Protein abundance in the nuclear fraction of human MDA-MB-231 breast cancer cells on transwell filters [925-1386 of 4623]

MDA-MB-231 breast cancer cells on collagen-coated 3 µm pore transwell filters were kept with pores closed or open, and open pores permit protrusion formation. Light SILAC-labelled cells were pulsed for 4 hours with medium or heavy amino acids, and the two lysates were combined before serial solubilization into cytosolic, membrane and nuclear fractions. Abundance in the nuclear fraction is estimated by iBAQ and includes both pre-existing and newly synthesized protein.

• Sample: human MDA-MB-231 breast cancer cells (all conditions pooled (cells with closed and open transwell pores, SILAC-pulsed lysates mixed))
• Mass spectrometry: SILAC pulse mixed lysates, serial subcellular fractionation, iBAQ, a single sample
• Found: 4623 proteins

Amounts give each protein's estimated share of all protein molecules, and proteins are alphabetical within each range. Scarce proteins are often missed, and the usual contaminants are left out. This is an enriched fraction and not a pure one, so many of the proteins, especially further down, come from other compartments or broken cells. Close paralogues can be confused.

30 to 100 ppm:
AAAS (Aladin); ABCF2 (ATP-binding cassette sub-family F member 2); ACAA1 (3-ketoacyl-CoA thiolase, peroxisomal); ACAA2 (3-ketoacyl-CoA thiolase, mitochondrial); ACAD9 (Complex I assembly factor ACAD9, mitochondrial); ADGRE5 (Adhesion G protein-coupled receptor E5); ADNP (Activity-dependent neuroprotector homeobox protein); AFG3L2 (Mitochondrial inner membrane m-AAA protease component AFG3L2); AHCTF1 (Protein ELYS); AIMP1 (Aminoacyl tRNA synthase complex-interacting multifunctional protein 1); AIMP2 (Aminoacyl tRNA synthase complex-interacting multifunctional protein 2); ALKBH5 (RNA demethylase ALKBH5); AP1M1 (AP-1 complex subunit mu-1); APOO (MICOS complex subunit MIC26); ARFGAP2 (ADP-ribosylation factor GTPase-activating protein 2); ARGLU1 (Arginine and glutamate-rich protein 1); ARHGEF1 (Rho guanine nucleotide exchange factor 1); ARL1 (ADP-ribosylation factor-like protein 1); ARL2 (ADP-ribosylation factor-like protein 2); ARL3 (ADP-ribosylation factor-like protein 3); ARMC6 (Armadillo repeat-containing protein 6); ARPC2 (Actin-related protein 2/3 complex subunit 2); ARPC5 (Actin-related protein 2/3 complex subunit 5); ASPH (Aspartyl/asparaginyl beta-hydroxylase); ATP2B1 (Plasma membrane calcium-transporting ATPase 1); ATP5F1C (ATP synthase F(1) complex subunit gamma, mitochondrial).
ATP5MG (ATP synthase F(0) complex subunit g, mitochondrial); ATP5PB (ATP synthase peripheral stalk subunit b, mitochondrial); ATP5PD (ATP synthase peripheral stalk subunit d, mitochondrial); ATXN10 (Ataxin-10); AURKB (Aurora kinase B); BACC1 (BPTF-associated chromatin complex component 1); BAG6 (Large proline-rich protein BAG6); BAZ1B (Tyrosine-protein kinase BAZ1B); BCL7B (B-cell CLL/lymphoma 7 protein family member B); BID (BH3-interacting domain death agonist); BMI1/PCGF2 (Polycomb complex protein BMI-1); BOP1 (Ribosome biogenesis protein BOP1); BRD4 (Bromodomain-containing protein 4); BRK1 (Protein BRICK1); BTF3 (Transcription factor BTF3); BYSL (Bystin); C11orf98 (Uncharacterized protein C11orf98); CAD (Multifunctional protein CAD); CARD19 (Caspase recruitment domain-containing protein 19); CAST (Calpastatin); CAVIN2 (Caveolae-associated protein 2); CBFB (Core-binding factor subunit beta); CCDC12 (Coiled-coil domain-containing protein 12); CCDC137 (Coiled-coil domain-containing protein 137); CCDC47 (PAT complex subunit CCDC47); CCNB1 (G2/mitotic-specific cyclin-B1).
CD2AP (CD2-associated protein); CD81 (CD81 antigen); CDC73 (Parafibromin); CDK2AP1 (Cyclin-dependent kinase 2-associated protein 1); CDK7 (Cyclin-dependent kinase 7); CELF1 (CUGBP Elav-like family member 1); CGAS (Cyclic GMP-AMP synthase); CHERP (Calcium homeostasis endoplasmic reticulum protein); CHMP2A (Charged multivesicular body protein 2a); CHP1 (Calcineurin B homologous protein 1); CISD2 (CDGSH iron-sulfur domain-containing protein 2); CKAP5 (Cytoskeleton-associated protein 5); CLIC4 (Chloride intracellular channel protein 4); CLTB (Clathrin light chain B); CMAS (N-acylneuraminate cytidylyltransferase); CMSS1 (Protein CMSS1); CNN3 (Calponin-3); COG4 (Conserved oligomeric Golgi complex subunit 4); COMT (Catechol O-methyltransferase); COPB2 (Coatomer subunit beta'); COPS6 (COP9 signalosome complex subunit 6); COX4I1 (Cytochrome c oxidase subunit 4 isoform 1, mitochondrial); COX5A (Cytochrome c oxidase subunit 5A, mitochondrial); COX6C (Cytochrome c oxidase subunit 6C); COX7A2 (Cytochrome c oxidase subunit 7A2, mitochondrial); CPNE3 (Copine-3).
CPSF1 (Cleavage and polyadenylation specificity factor subunit 1); CPSF2 (Cleavage and polyadenylation specificity factor subunit 2); CPSF3 (Cleavage and polyadenylation specificity factor subunit 3); CSRP2 (Cysteine and glycine-rich protein 2); CSTF2T (Cleavage stimulation factor subunit 2 tau variant); CTNNA1 (Catenin alpha-1); CTNNBL1 (Beta-catenin-like protein 1); CTNND1 (Catenin delta-1); CTR9 (RNA polymerase-associated protein CTR9 homolog); CTTN (Src substrate cortactin); CUL4B (Cullin-4B); DAD1 (Dolichyl-diphosphooligosaccharide--protein glycosyltransferase subunit DAD1); DCTN3 (Dynactin subunit 3); DDRGK1 (DDRGK domain-containing protein 1); DDX10 (Probable ATP-dependent RNA helicase DDX10); DDX19B (ATP-dependent RNA helicase DDX19B); DDX54 (ATP-dependent RNA helicase DDX54); DHX16 (Pre-mRNA-splicing factor ATP-dependent RNA helicase DHX16); DHX30 (ATP-dependent RNA helicase DHX30); DIAPH1 (Protein diaphanous homolog 1); DIS3 (Exosome complex exonuclease RRP44); DLAT (Dihydrolipoyllysine-residue acetyltransferase component of pyruvate dehydrogenase complex, mitochondrial); DNAJA2 (DnaJ homolog subfamily A member 2); DNM1L (Dynamin-1-like protein); DPF2 (Zinc finger protein ubi-d4); DPM3 (Dolichol-phosphate mannosyltransferase subunit 3).
DR1 (Protein Dr1); DRG1 (Developmentally-regulated GTP-binding protein 1); DRG2 (Developmentally-regulated GTP-binding protein 2); DSP (Desmoplakin); DUSP3 (Dual specificity protein phosphatase 3); DYNC1LI2 (Cytoplasmic dynein 1 light intermediate chain 2); EBP (3-beta-hydroxysteroid-Delta(8),Delta(7)-isomerase); EEF1E1 (Eukaryotic translation elongation factor 1 epsilon-1); EGFR (Epidermal growth factor receptor); EI24 (Etoposide-induced protein 2.4 homolog); EIF2A (Eukaryotic translation initiation factor 2A); EIF3B (Eukaryotic translation initiation factor 3 subunit B); EIF3G (Eukaryotic translation initiation factor 3 subunit G); EIF3H (Eukaryotic translation initiation factor 3 subunit H); EIF3M (Eukaryotic translation initiation factor 3 subunit M); EIF4A2 (Eukaryotic initiation factor 4A-II); EIF4B (Eukaryotic translation initiation factor 4B); EIF4E (Eukaryotic translation initiation factor 4E); EIF4G2 (Eukaryotic translation initiation factor 4 gamma 2); EIF5B (Eukaryotic translation initiation factor 5B); EMC6 (ER membrane protein complex subunit 6); EMG1 (Ribosomal RNA small subunit methyltransferase NEP1); EPHA2 (Ephrin type-A receptor 2); EPRS1 (Bifunctional glutamate/proline--tRNA ligase); ESYT2 (Extended synaptotagmin-2); EXOSC1 (Exosome complex component CSL4).
EXOSC2 (Exosome complex component RRP4); EXOSC9 (Exosome complex component RRP45); FADS2 (Acyl-CoA 6-desaturase); FAM114A1 (Protein NOXP20); FAM120A (Constitutive coactivator of PPAR-gamma-like protein 1); FAM50A (Protein FAM50A); FAM98B (Protein FAM98B); FARSA (Phenylalanine--tRNA ligase alpha subunit); FARSB (Phenylalanine--tRNA ligase beta subunit); FAU (Ubiquitin-like FUBI-ribosomal protein eS30 fusion protein); FBLL1 (RNA 2'-O-methyltransferase FBLL1); FKBP1A (Peptidyl-prolyl cis-trans isomerase FKBP1A); FLII (Protein flightless-1 homolog); FLNC (Filamin-C); FOSL1 (Fos-related antigen 1); FOXK1 (Forkhead box protein K1); FXR2 (RNA-binding protein FXR2); G3BP2 (Ras GTPase-activating protein-binding protein 2); GATAD2A (Transcriptional repressor p66-alpha); GATAD2B (Transcriptional repressor p66-beta); GCN1 (Stalled ribosome sensor GCN1); GET3 (ATPase GET3); GLRX3 (Glutaredoxin-3); GMFB (Glia maturation factor beta); GNAS (Guanine nucleotide-binding protein G(s) subunit alpha isoforms short); GNG5 (Guanine nucleotide-binding protein G(I)/G(S)/G(O) subunit gamma-5).
GPS1 (COP9 signalosome complex subunit 1); GRSF1 (G-rich sequence factor 1); H2AC1 (Histone H2A type 1-A); HADH (Hydroxyacyl-coenzyme A dehydrogenase, mitochondrial); HDAC1 (Histone deacetylase 1); HDGF (Hepatoma-derived growth factor); HEXIM1 (Protein HEXIM1); HIGD2A (HIG1 domain family member 2A, mitochondrial); HLA-C (HLA class I histocompatibility antigen, C alpha chain); HSD17B10 (3-hydroxyacyl-CoA dehydrogenase type-2); HSPA6/HSPA7 (Heat shock 70 kDa protein 6); HSPBP1 (Hsp70-binding protein 1); HUWE1 (E3 ubiquitin-protein ligase HUWE1); IMPA1 (Inositol monophosphatase 1); INF2 (Inverted formin-2); INIP (SOSS complex subunit C); IPO9 (Importin-9); ITPR3 (Inositol 1,4,5-trisphosphate-gated calcium channel ITPR3); JUN (Transcription factor Jun); JUND (Transcription factor JunD); KGD4 (Alpha-ketoglutarate dehydrogenase component 4); KHDRBS3 (KH domain-containing, RNA-binding, signal transduction-associated protein 3); KIF2A (Kinesin-like protein KIF2A); KIF4A (Chromosome-associated kinesin KIF4A); KIFBP (KIF-binding protein); KIFC1 (Kinesin-like protein KIFC1).
KPNA1 (Importin subunit alpha-5); KPNA4 (Importin subunit alpha-3); LAMTOR3 (Ragulator complex protein LAMTOR3); LAMTOR5 (Ragulator complex protein LAMTOR5); LDHB (L-lactate dehydrogenase B chain); LETM1 (Mitochondrial proton/calcium exchanger protein); LIN7C (Protein lin-7 homolog C); LLPH (Protein LLP homolog); LONP1 (Lon protease homolog, mitochondrial); LRRC47 (Leucine-rich repeat-containing protein 47); LRRFIP2 (Leucine-rich repeat flightless-interacting protein 2); LRWD1 (Leucine-rich repeat and WD repeat-containing protein 1); LSM12 (Protein LSM12); LSM7 (U6 snRNA-associated Sm-like protein LSm7); LUC7L (Putative RNA-binding protein Luc7-like 1); LUC7L3 (Luc7-like protein 3); MAFF (Transcription factor MafF); MAGT1 (Dolichyl-diphosphooligosaccharide--protein glycosyltransferase subunit MAGT1); MAK16 (Protein MAK16 homolog); MAP1B (Microtubule-associated protein 1B); MAP2K3 (Dual specificity mitogen-activated protein kinase kinase 3); MAP4 (Microtubule-associated protein 4); MAPK1 (Mitogen-activated protein kinase 1); MAX (Protein max); MBD3 (Methyl-CpG-binding domain protein 3); MCM7 (DNA replication licensing factor MCM7).
MDC1 (Mediator of DNA damage checkpoint protein 1); MECP2 (Methyl-CpG-binding protein 2); MED20 (Mediator of RNA polymerase II transcription subunit 20); MED22 (Mediator of RNA polymerase II transcription subunit 22); MED4 (Mediator of RNA polymerase II transcription subunit 4); METAP2 (Methionine aminopeptidase 2); MFAP1 (Microfibrillar-associated protein 1); MGST3 (Glutathione S-transferase 3, mitochondrial); MIF (Macrophage migration inhibitory factor); MMP14 (Matrix metalloproteinase-14); MRRF (Ribosome-recycling factor, mitochondrial); MSH2 (DNA mismatch repair protein Msh2); MTREX (Exosome RNA helicase MTR4); MVP (Major vault protein); MYD88 (Myeloid differentiation primary response protein MyD88); MYL9 (Myosin regulatory light polypeptide 9); MYO18A (Unconventional myosin-XVIIIa); MYO1B (Unconventional myosin-Ib); MYO6 (Unconventional myosin-VI); NAMPT (Nicotinamide phosphoribosyltransferase); NCAPD2 (Condensin complex subunit 1); NCAPG (Condensin complex subunit 3); NCAPH (Condensin complex subunit 2); NCBP1 (Nuclear cap-binding protein subunit 1); NCBP2 (Nuclear cap-binding protein subunit 2); NCLN (BOS complex subunit NCLN).
NDRG3 (Protein NDRG3); NDUFA13 (NADH dehydrogenase [ubiquinone] 1 alpha subcomplex subunit 13); NDUFA7 (NADH dehydrogenase [ubiquinone] 1 alpha subcomplex subunit 7); NDUFB4 (NADH dehydrogenase [ubiquinone] 1 beta subcomplex subunit 4); NDUFB5 (NADH dehydrogenase [ubiquinone] 1 beta subcomplex subunit 5, mitochondrial); NDUFB6 (NADH dehydrogenase [ubiquinone] 1 beta subcomplex subunit 6); NDUFB7 (NADH dehydrogenase [ubiquinone] 1 beta subcomplex subunit 7); NDUFB8 (NADH dehydrogenase [ubiquinone] 1 beta subcomplex subunit 8, mitochondrial); NDUFB9 (NADH dehydrogenase [ubiquinone] 1 beta subcomplex subunit 9); NELFCD (Negative elongation factor C/D); NELFE (Negative elongation factor E); NES (Nestin); NEXN (Nexilin); NFYC (Nuclear transcription factor Y subunit gamma); NIBAN1 (Protein Niban 1); NOC2L (Nucleolar complex protein 2 homolog); NOC3L (Nucleolar complex protein 3 homolog); NOC4L (Nucleolar complex protein 4 homolog); NOL10 (Nucleolar protein 10); NOL6 (Nucleolar protein 6); NPLOC4 (Nuclear protein localization protein 4 homolog); NUCB1 (Nucleobindin-1); NUDC (Nuclear migration protein nudC); NUP133 (Nuclear pore complex protein Nup133); NUP155 (Nuclear pore complex protein Nup155); NUP160 (Nuclear pore complex protein Nup160).
NUP205 (Nuclear pore complex protein Nup205); NUP50 (Nuclear pore complex protein Nup50); NUP54 (Nucleoporin p54); NUP58 (Nucleoporin p58/p45); NUP62 (Nuclear pore glycoprotein p62); NUP85 (Nuclear pore complex protein Nup85); NXT1 (NTF2-related export protein 1); OARD1 (ADP-ribose glycohydrolase OARD1); OGDH (2-oxoglutarate dehydrogenase complex component E1); PABPC4 (Polyadenylate-binding protein 4); PAF1 (RNA polymerase II-associated factor 1 homolog); PAICS (Bifunctional phosphoribosylaminoimidazole carboxylase/phosphoribosylaminoimidazole succinocarboxamide synthetase); PBDC1 (Protein PBDC1); PDCD10 (Programmed cell death protein 10); PDCD11 (Protein RRP5 homolog); PDLIM1 (PDZ and LIM domain protein 1); PDLIM5 (PDZ and LIM domain protein 5); PDS5B (Sister chromatid cohesion protein PDS5 homolog B); PELP1 (Proline-, glutamic acid- and leucine-rich protein 1); PFKP (ATP-dependent 6-phosphofructokinase, platelet type); PGAM1 (Phosphoglycerate mutase 1); PHF6 (PHD finger protein 6); PICALM (Phosphatidylinositol-binding clathrin assembly protein); PIN4 (Peptidyl-prolyl cis-trans isomerase NIMA-interacting 4); PLOD3 (Multifunctional procollagen lysine hydroxylase and glycosyltransferase LH3); PLS3 (Plastin-3).
PNKP (Bifunctional polynucleotide phosphatase/kinase); POLR2B (DNA-directed RNA polymerase II subunit RPB2); POLR2L (DNA-directed RNA polymerases I, II, and III subunit RPABC5); POP7 (Ribonuclease P protein subunit p20); PPIH (Peptidyl-prolyl cis-trans isomerase H); PPME1 (Protein phosphatase methylesterase 1); PPP1CB (Serine/threonine-protein phosphatase PP1-beta catalytic subunit); PPP1R12A (Protein phosphatase 1 regulatory subunit 12A); PPP1R13L (RelA-associated inhibitor); PPP1R18 (Phostensin); PPP2R5E (Serine/threonine-protein phosphatase 2A 56 kDa regulatory subunit epsilon isoform); PRDX3 (Thioredoxin-dependent peroxide reductase, mitochondrial); PRKAR2A (cAMP-dependent protein kinase type II-alpha regulatory subunit); PRNP (Major prion protein); PRPF38B (Pre-mRNA-splicing factor 38B); PSMB2 (Proteasome subunit beta type-2); PSMB3 (Proteasome subunit beta type-3); PSMB5 (Proteasome subunit beta type-5); PSMD12 (26S proteasome non-ATPase regulatory subunit 12); PSMD8 (26S proteasome non-ATPase regulatory subunit 8); PSME1 (Proteasome activator complex subunit 1); PURA (Transcriptional activator protein Pur-alpha); PURB (Transcriptional regulator protein Pur-beta); PWP1 (Periodic tryptophan protein 1 homolog); PWP2 (Periodic tryptophan protein 2 homolog); PXN (Paxillin).
PYCR2 (Pyrroline-5-carboxylate reductase 2); RAB11B/RAB11A (Ras-related protein Rab-11B); RAB14 (Ras-related protein Rab-14); RAB1B (Ras-related protein Rab-1B); RAB35 (Ras-related protein Rab-35); RAB8A (Ras-related protein Rab-8A); RACGAP1 (Rac GTPase-activating protein 1); RALA (Ras-related protein Ral-A); RANBP2 (E3 SUMO-protein ligase RanBP2); RBM10 (RNA-binding protein 10); RBM15 (RNA-binding protein 15); RBM17 (Splicing factor 45); RBM22 (Pre-mRNA-splicing factor RBM22); RBM27 (RNA-binding protein 27); RBM28 (RNA-binding protein 28); RBM34 (RNA-binding protein 34); RBM42 (RNA-binding protein 42); RBM7 (RNA-binding protein 7); RBPJ (Recombining binding protein suppressor of hairless); RCN1 (Reticulocalbin-1); RFC1 (Replication factor C subunit 1); RFC4 (Replication factor C subunit 4); RHOC (Rho-related GTP-binding protein RhoC); RHOG (Rho-related GTP-binding protein RhoG); RIPK1 (Receptor-interacting serine/threonine-protein kinase 1); RNF40 (E3 ubiquitin-protein ligase BRE1B).
RNF5 (E3 ubiquitin-protein ligase RNF5); RNMT (mRNA cap guanine-N(7) methyltransferase); RPRD1A (Regulation of nuclear pre-mRNA domain-containing protein 1A); RPS27L (Ribosomal protein eS27-like); RRP15 (RRP15-like protein); RRP7A (Ribosomal RNA-processing protein 7 homolog A); RRP8 (Ribosomal RNA-processing protein 8); RSU1 (Ras suppressor protein 1); SAR1A (Small COPII coat GTPase SAR1A); SART3 (Spliceosome associated factor 3, U4/U6 recycling protein); SCFD1 (Sec1 family domain-containing protein 1); SCYL1 (N-terminal kinase-like protein); SEH1L (Nucleoporin SEH1); SEPTIN8 (Septin-8); SERPINE1 (Plasminogen activator inhibitor 1); SH3BGRL3 (SH3 domain-binding glutamic acid-rich-like protein 3); SH3GL1 (Endophilin-A2); SH3GLB2 (Endophilin-B2); SLC16A3 (Monocarboxylate transporter 4); SLC25A1 (Tricarboxylate transport protein, mitochondrial); SLC25A24 (Mitochondrial adenyl nucleotide antiporter SLC25A24); SLC35E1 (Solute carrier family 35 member E1); SLC43A3 (Equilibrative nucleobase transporter 1); SMARCA4 (SWI/SNF-related matrix-associated actin-dependent regulator of chromatin subfamily A member 4); SMARCB1 (SWI/SNF-related matrix-associated actin-dependent regulator of chromatin subfamily B member 1); SMARCD2 (SWI/SNF-related matrix-associated actin-dependent regulator of chromatin subfamily D member 2).
SNRPB2 (U2 small nuclear ribonucleoprotein B''); SOAT1 (Sterol O-acyltransferase 1); SON (Protein SON); SP1 (Transcription factor Sp1); SP3 (Transcription factor Sp3); SPATS2L (SPATS2-like protein); SPIN1 (Spindlin-1); SQOR (Sulfide:quinone oxidoreductase, mitochondrial); SREK1 (Splicing regulatory glutamine/lysine-rich protein 1); SRP19 (Signal recognition particle 19 kDa protein); SRP72 (Signal recognition particle subunit SRP72); SRPRA (Signal recognition particle receptor subunit alpha); SRR (Serine racemase); SSR1 (Translocon-associated protein subunit alpha); STAT3 (Signal transducer and activator of transcription 3); STAU1 (Double-stranded RNA-binding protein Staufen homolog 1); STIM1 (Stromal interaction molecule 1); STRAP (Serine-threonine kinase receptor-associated protein); STRBP (Spermatid perinuclear RNA-binding protein); STT3B (Dolichyl-diphosphooligosaccharide--protein glycosyltransferase subunit STT3B); STX5 (Syntaxin-5); SVIL (Supervillin); SYMPK (Symplekin); TACSTD2 (Tumor-associated calcium signal transducer 2); TAGLN2 (Transgelin-2); TAPBP (Tapasin).
TARS1 (Threonine--tRNA ligase 1, cytoplasmic); TBC1D22A (TBC1 domain family member 22A); TCEA1 (Transcription elongation factor A protein 1); TFRC (Transferrin receptor protein 1); THOC1 (THO complex subunit 1); THOC6 (THO complex subunit 6); THOC7 (THO complex subunit 7); TIAL1 (Nucleolysin TIAR); TIMM50 (Mitochondrial import inner membrane translocase subunit TIM50); TIMM8B (Mitochondrial import inner membrane translocase subunit Tim8 B); TIPRL (TIP41-like protein); TJP2 (Tight junction protein 2); TMA16 (Translation machinery-associated protein 16); TMCO1 (Calcium load-activated calcium channel); TMED10 (Transmembrane emp24 domain-containing protein 10); TMSB4X (Thymosin beta-4); TP53 (Cellular tumor antigen p53); TP53BP1 (TP53-binding protein 1); TRIM25 (E3 ubiquitin/ISG15 ligase TRIM25); TRMT112 (Multifunctional methyltransferase subunit TRM112-like protein); TUBA1A/TUBA3E (Tubulin alpha-1A chain); TUBA4A (Tubulin alpha-4A chain); TUBB2A (Tubulin beta-2A chain); TUBG1/TUBG2 (Tubulin gamma-1 chain); TWF1 (Twinfilin-1); TWF2 (Twinfilin-2).
TXLNA (Alpha-taxilin); TXN (Thioredoxin); TXNDC5 (Thioredoxin domain-containing protein 5); TXNL1 (Thioredoxin-like protein 1); UACA (Uveal autoantigen with coiled-coil domains and ankyrin repeats); UBA5 (Ubiquitin-like modifier-activating enzyme 5); UBE2I (SUMO-conjugating enzyme UBC9); UBE2K (Ubiquitin-conjugating enzyme E2 K); UBE2Z (Ubiquitin-conjugating enzyme E2 Z); UBTF (Nucleolar transcription factor 1); UHRF1 (E3 ubiquitin-protein ligase UHRF1); UMPS (Uridine 5'-monophosphate synthase); UNC13D (Protein unc-13 homolog D); UPF1 (Regulator of nonsense transcripts 1); UQCC2 (Ubiquinol-cytochrome c reductase complex assembly factor 2); UQCRC1 (Cytochrome b-c1 complex subunit 1, mitochondrial); UQCRC2 (Cytochrome b-c1 complex subunit 2, mitochondrial); USP5 (Ubiquitin carboxyl-terminal hydrolase 5); UTP15 (U3 small nucleolar RNA-associated protein 15 homolog); UTP18 (U3 small nucleolar RNA-associated protein 18 homolog); UTP3 (Something about silencing protein 10); VANGL1 (Vang-like protein 1); VPS4B (Vacuolar protein sorting-associated protein 4B); VRK1 (Serine/threonine-protein kinase VRK1); VTA1 (Vacuolar protein sorting-associated protein VTA1 homolog); WASF2 (Actin-binding protein WASF2).
WBP11 (WW domain-binding protein 11); WDR3 (WD repeat-containing protein 3); WDR36 (WD repeat-containing protein 36); WDR43 (WD repeat-containing protein 43); WDR46 (WD repeat-containing protein 46); WDR5 (WD repeat-containing protein 5); WDR82 (WD repeat-containing protein 82); WTAP (Pre-mRNA-splicing regulator WTAP); XAB2 (Pre-mRNA-splicing factor SYF1); XPO5 (Exportin-5); YKT6 (Synaptobrevin homolog YKT6); YLPM1 (YLP motif-containing protein 1); YY1/ZFP42 (Transcriptional repressor protein YY1); ZBTB7A (Zinc finger and BTB domain-containing protein 7A); ZC3H11A (Zinc finger CCCH domain-containing protein 11A); ZC3HAV1L (Zinc finger CCCH-type antiviral protein 1-like); ZFPL1 (Zinc finger protein-like 1); ZNF326 (DBIRD complex subunit ZNF326); ZNF512 (Zinc finger protein 512); ZNF706 (Zinc finger protein 706).